# 40S ribosomal protein S3a (LOC100805519), Glycine max

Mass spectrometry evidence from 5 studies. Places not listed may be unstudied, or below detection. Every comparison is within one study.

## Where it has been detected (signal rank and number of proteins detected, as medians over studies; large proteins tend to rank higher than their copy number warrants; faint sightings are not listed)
- alternative protein food; no. 200 of 4300 (1 study)
- root; no. 430 of 5500 (1 study)
- radicle; no. 1100 of 3100 (1 study)
- leaf; no. 2400 of 4000 (2 studies, 580 to 4100)